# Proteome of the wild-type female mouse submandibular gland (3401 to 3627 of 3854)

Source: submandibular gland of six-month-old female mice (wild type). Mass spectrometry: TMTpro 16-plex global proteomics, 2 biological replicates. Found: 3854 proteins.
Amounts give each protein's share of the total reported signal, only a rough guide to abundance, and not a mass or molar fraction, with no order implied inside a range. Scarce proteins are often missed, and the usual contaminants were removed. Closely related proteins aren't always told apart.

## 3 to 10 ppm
• Aladin (Aaas)
• ATP-binding cassette sub-family A member 9 (Abca9)
• ATP-binding cassette sub-family B member 6 (Abcb6)
• ATP-binding cassette sub-family C member 4 (Abcc4)
• Aftiphilin (Aftph)
• Arf-GAP with GTPase, ANK repeat and PH domain-containing protein 3 (Agap3)
• A-kinase anchor protein 13 (Akap13)
• A-kinase anchor protein 8-like (Akap8l)
• Chitobiosyldiphosphodolichol beta-mannosyltransferase (Alg1)
• Anaphase-promoting complex subunit 4 (Anapc4)
• RNA helicase aquarius (Aqr)
• Rho guanine nucleotide exchange factor 12 (Arhgef12)
• E3 ubiquitin-protein ligase ARIH2 (Arih2)
• ADP-ribosylation factor-like protein 5A (Arl5a)
• Set1/Ash2 histone methyltransferase complex subunit ASH2 (Ash2l)
• Plasma membrane calcium-transporting ATPase 4 (Atp2b4)
• BRISC and BRCA1-A complex member 2 (Babam2)
• BAR/IMD domain-containing adapter protein 2 (Baiap2)
• Phospholipid transfer protein C2CD2L (C2cd2l)
• Complement component C8 beta chain (C8b)
• Carbonic anhydrase-related protein (Ca8)
• Cell adhesion molecule 1 (Cadm1)
• Calpain-5 (Capn5)
• C-C motif chemokine 28 (Ccl28)
• Parafibromin (Cdc73)
• Cyclin-dependent kinase 11B (Cdk11b)
• Cyclin-dependent kinase 4 inhibitor C (Cdkn2c)
• Calcium homeostasis endoplasmic reticulum protein (Cherp)
• Calcium and integrin-binding protein 1 (Cib1)
• CLIP-associating protein 2 (Clasp2)
• C-type lectin domain family 10 member A (Clec10a)
• Tetranectin (Clec3b)
• Lipid scramblase CLPTM1L (Clptm1l)
• Protein cordon-bleu (Cobl)
• Collagen alpha-1(II) chain (Col2a1)
• Collagen alpha-1(VII) chain (Col7a1)
• COMM domain-containing protein 7 (Commd7)
• Cleavage stimulation factor subunit 3 (Cstf3)
• NADH-cytochrome b5 reductase 1 (Cyb5r1)
• NADPH oxidase 2 (Cybb)
• Small ribosomal subunit protein mS29 (Dap3)
• DDB1- and CUL4-associated factor 8 (Dcaf8)
• ATP synthase subunit s, mitochondrial (Dmac2l)
• DmX-like protein 2 (Dmxl2)
• D-aminoacyl-tRNA deacylase 2 (Dtd2)
• Endonuclease/exonuclease/phosphatase family domain-containing protein 1 (Eepd1)
• Echinoderm microtubule-associated protein-like 4 (Eml4)
• Endonuclease domain-containing 1 protein (Endod1)
• Alpha-endosulfine (Ensa)
• Ectonucleoside triphosphate diphosphohydrolase 5 (Entpd5)
• Epidermal growth factor receptor kinase substrate 8 (Eps8)
• Epithelial splicing regulatory protein 2 (Esrp2)
• Exosome complex component MTR3 (Exosc6)
• Exosome complex component RRP43 (Exosc8)
• Fumarylacetoacetase (Fah)
• Protein FAM3A (Fam3a)
• Fibulin-1 (Fbln1)
• F-box only protein 6 (Fbxo6)
• Flap endonuclease 1 (Fen1)
• Pre-mRNA 3'-end-processing factor FIP1 (Fip1l1)
• Peptidyl-prolyl cis-trans isomerase FKBP9 (Fkbp9)
• Formin-like protein 3 (Fmnl3)
• FERM domain-containing protein 8 (Frmd8)
• FSD1-like protein (Fsd1l)
• GTPase-activating protein and VPS9 domain-containing protein 1 (Gapvd1)
• Glycosylated lysosomal membrane protein (Glmp)
• GPI-anchor transamidase component GPAA1 (Gpaa1)
• Transcription initiation factor IIB (Gtf2b)
• General transcription factor IIE subunit 1 (Gtf2e1)
• General transcription factor IIF subunit 2 (Gtf2f2)
• Histidine--tRNA ligase, mitochondrial (Hars2)
• Histone deacetylase 1 (Hdac1)
• Polyamine deacetylase HDAC10 (Hdac10)
• Haloacid dehalogenase-like hydrolase domain-containing 5 (Hdhd5)
• Probable E3 ubiquitin-protein ligase HERC4 (Herc4)
• Protein Hook homolog 3 (Hook3)
• Isopentenyl-diphosphate Delta-isomerase 1 (Idi1)
• DNA-binding protein SMUBP-2 (Ighmbp2)
• Interleukin-1 receptor accessory protein (Il1rap)
• Integrin-linked kinase-associated serine/threonine phosphatase 2C (Ilkap)
• Phosphatidylinositol 3,4,5-trisphosphate 5-phosphatase 2 (Inppl1)
• Integrator complex subunit 11 (Ints11)
• Interferon regulatory factor 3 (Irf3)
• Interferon regulatory factor 6 (Irf6)
• Pre-mRNA-splicing factor ISY1 homolog (Isy1)
• Integral membrane protein 2B (Itm2b)
• Uncharacterized protein KIAA0513 (Kiaa0513)
• Importin subunit alpha-5 (Kpna1)
• Ragulator complex protein LAMTOR5 (Lamtor5)
• Phosphatidate phosphatase LPIN1 (Lpin1)
• Leucine-rich repeat and calponin homology domain-containing protein 4 (Lrch4)
• Volume-regulated anion channel subunit LRRC8D (Lrrc8d)
• Leucine-rich repeat flightless-interacting protein 2 (Lrrfip2)
• Lipolysis-stimulated lipoprotein receptor (Lsr)
• Mannosyl-oligosaccharide 1,2-alpha-mannosidase IB (Man1a2)
• Endoplasmic reticulum mannosyl-oligosaccharide 1,2-alpha-mannosidase (Man1b1)
• MANSC domain-containing protein 1 (Mansc1)
• Microtubule-associated protein 1S (Map1s)
• Dual specificity mitogen-activated protein kinase kinase 3 (Map2k3)
• Mannose-binding protein C (Mbl2)
• Calcium uniporter protein, mitochondrial (Mcu)
• NAD-dependent malic enzyme, mitochondrial (Me2)
• Mitochondrial fission factor (Mff)
• Lactadherin (Mfge8)
• E3 ubiquitin-protein ligase MIB1 (Mib1)
• MIF4G domain-containing protein (Mif4gd)
• Adenylyltransferase and sulfurtransferase MOCS3 (Mocs3)
• Large ribosomal subunit protein uL23m (Mrpl23)
• Large ribosomal subunit protein mL45 (Mrpl45)
• DNA mismatch repair protein Msh2 (Msh2)
• DNA mismatch repair protein Msh6 (Msh6)
• Metastasis-associated protein MTA1 (Mta1)
• Translation initiation factor IF-2, mitochondrial (Mtif2)
• Phosphatidylinositol-3,5-bisphosphate 3-phosphatase MTMR3 (Mtmr3)
• Methionine synthase (Mtr)
• Rab effector MyRIP (Myrip)
• Neural cell adhesion molecule 1 (Ncam1)
• Iron-sulfur cluster transfer protein NUBPL (Nubpl)
• NAD-capped RNA hydrolase NUDT12 (Nudt12)
• ADP-ribose pyrophosphatase, mitochondrial (Nudt9)
• Nuclear pore complex protein Nup160 (Nup160)
• Nuclear pore complex protein Nup50 (Nup50)
• tRNA N6-adenosine threonylcarbamoyltransferase (Osgep)
• OTU domain-containing protein 4 (Otud4)
• Ig kappa chain V-V regions (P01649)
• p21-activated protein kinase-interacting protein 1 (Pak1ip1)
• Paralemmin-1 (Palm)
• 4'-phosphopantetheine phosphatase (Pank4)
• Protein mono-ADP-ribosyltransferase PARP4 (Parp4)
• Phosducin-like protein 3 (Pdcl3)
• Peroxisomal targeting signal 1 receptor (Pex5)
• Peptidyl-prolyl cis-trans isomerase NIMA-interacting 1 (Pin1)
• Pirin (Pir)
• Phospholipase D1 (Pld1)
• Pleckstrin (Plek)
• Pleckstrin homology domain-containing family O member 2 (Plekho2)
• Phospholipid scramblase 1 (Plscr1)
• GDP-fucose protein O-fucosyltransferase 1 (Pofut1)
• GDP-fucose protein O-fucosyltransferase 2 (Pofut2)
• Protein O-glucosyltransferase 1 (Poglut1)
• DNA polymerase delta subunit 2 (Pold2)
• DNA-directed RNA polymerases I and III subunit RPAC1 (Polr1c)
• DNA-directed RNA polymerase II subunit RPB1 (Polr2a)
• Serine/threonine-protein phosphatase 1 regulatory subunit 10 (Ppp1r10)
• Neurabin-2 (Ppp1r9b)
• Serine/threonine-protein phosphatase 4 regulatory subunit 3A (Ppp4r3a)
• Serine/threonine-protein phosphatase 6 regulatory subunit 2 (Ppp6r2)
• Lysosomal thioesterase PPT2 (Ppt2)
• PRA1 family protein 2 (Praf2)
• Protein PRRC2B (Prrc2b)
• Presenilin-1 (Psen1)
• Protein-tyrosine kinase 2-beta (Ptk2b)
• Receptor-type tyrosine-protein phosphatase F (Ptprf)
• Periodic tryptophan protein 1 homolog (Pwp1)
• Transcriptional regulator QRICH1 (Qrich1)
• Ras-related protein Rab-4B (Rab4b)
• DNA repair protein RAD50 (Rad50)
• Ral GTPase-activating protein subunit beta (Ralgapb)
• Rap guanine nucleotide exchange factor 3 (Rapgef3)
• Histone-binding protein RBBP7 (Rbbp7)
• Reticulocalbin-3 (Rcn3)
• Transcription factor p65 (Rela)
• RAB11-binding protein RELCH (Relch)
• RalBP1-associated Eps domain-containing protein 2 (Reps2)
• Replication factor C subunit 1 (Rfc1)
• Rieske domain-containing protein (Rfesd)
• Riboflavin kinase (Rfk)
• Ribosomal oxygenase 2 (Riox2)
• E3 ubiquitin-protein ligase RNF114 (Rnf114)
• RING finger protein 214 (Rnf214)
• E3 ubiquitin-protein ligase RNF31 (Rnf31)
• Regulation of nuclear pre-mRNA domain-containing protein 2 (Rprd2)
• Ribosomal L1 domain-containing protein 1 (Rsl1d1)
• RNA 3'-terminal phosphate cyclase (RtcA)
• Runt-related transcription factor 2 (Runx2)
• Secernin-3 (Scrn3)
• Nucleoporin SEH1 (Seh1l)
• Septin-4 (Septin4)
• Serine hydrolase-like protein (Serhl)
• Leucine-rich repeat protein SHOC-2 (Shoc2)
• Protein Shroom2 (Shroom2)
• Sialin (Slc17a5)
• Solute carrier family 35 member C2 (Slc35c2)
• Mothers against decapentaplegic homolog 4 (Smad4)
• Sorting nexin-16 (Snx16)
• Spermatogenesis-associated serine-rich protein 2 (Spats2)
• Serine palmitoyltransferase 1 (Sptlc1)
• SRSF protein kinase 2 (Srpk2)
• Serine/threonine-protein kinase 4 (Stk4)
• Spermatid perinuclear RNA-binding protein (Strbp)
• Syntaxin-binding protein 1 (Stxbp1)
• Synaptotagmin-like protein 3 (Sytl3)
• Transmembrane anterior posterior transformation protein 1 (Tapt1)
• TBC1 domain family member 13 (Tbc1d13)
• Tectonin beta-propeller repeat-containing protein 1 (Tecpr1)
• THO complex subunit 6 homolog (Thoc6)
• Transmembrane protein 102 (Tmem102)
• Mitochondrial import receptor subunit TOM7 homolog (Tomm7)
• E3 ubiquitin-protein ligase TRIM65 (Trim65)
• tRNA (uracil-5-)-methyltransferase homolog A (Trmt2a)
• tRNA (guanine(37)-N(1))-methyltransferase (Trmt5)
• tRNA-splicing endonuclease subunit Sen34 (Tsen34)
• Pre-rRNA-processing protein TSR1 homolog (Tsr1)
• Thioredoxin domain-containing protein 9 (Txndc9)
• Ubiquitin-conjugating enzyme E2 G2 (Ube2g2)
• (E3-independent) E2 ubiquitin-conjugating enzyme UBE2O (Ube2o)
• UBX domain-containing protein 6 (Ubxn6)
• Uridine-cytidine kinase 2 (Uck2)
• Uridine-cytidine kinase-like 1 (Uckl1)
• UDP-glucose 6-dehydrogenase (Ugdh)
• Upstream stimulatory factor 1 (Usf1)
• Ubiquitin carboxyl-terminal hydrolase 46 (Usp46)
• U3 small nucleolar RNA-associated protein 14 homolog A (Utp14a)
• Vacuolar ATPase assembly protein VMA22 (Vma22)
• Intermembrane lipid transfer protein VPS13B (Vps13b)
• Vesicle transport through interaction with t-SNAREs homolog 1A (Vti1a)
• Ribosome biogenesis protein WDR12 (Wdr12)
• WD repeat-containing protein 48 (Wdr48)
• WAS/WASL-interacting protein family member 2 (Wipf2)
• WAS/WASL-interacting protein family member 3 (Wipf3)
• Protein wntless homolog (Wls)
• Serine/threonine-protein kinase WNK2 (Wnk2)
• Xaa-Pro aminopeptidase 3 (Xpnpep3)
• Zinc finger and BTB domain-containing protein 20 (Zbtb20)
• Zinc finger CCCH domain-containing protein 18 (Zc3h18)
• Zinc finger RNA-binding protein (Zfr)
• E3 ubiquitin-protein ligase ZNF598 (Znf598)